dennd4c DENN domain-containing protein 4C isoform X2, Danio rerio

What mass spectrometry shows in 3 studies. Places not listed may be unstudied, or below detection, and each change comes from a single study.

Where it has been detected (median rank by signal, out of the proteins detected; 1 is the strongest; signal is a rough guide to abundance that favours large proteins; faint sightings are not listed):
embryo [no. 2100 of 3800 (1 study)]
larval trunk [no. 3000 of 6800 (1 study)]
PAC2 cells [no. 3800 of 6400 (1 study)]